Title: Probable LysR-family transcriptional regulator (BP0433), Bordetella pertussis

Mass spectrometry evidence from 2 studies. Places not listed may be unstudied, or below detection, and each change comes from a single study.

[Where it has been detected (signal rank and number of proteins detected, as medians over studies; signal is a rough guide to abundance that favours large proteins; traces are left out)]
- cultured cells [no. 1400 of 2300 (1 study)]

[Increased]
- Bordetella pertussis Tohama I cultured in Steiner-Scholte medium | hfq deletion vs wild type, both in iron-replete medium | 2.6x (n=4)

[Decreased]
- Bordetella pertussis Tohama I cultured in Steiner-Scholte medium | iron-depleted vs iron-replete medium, hfq mutant | 3.3x (n=4)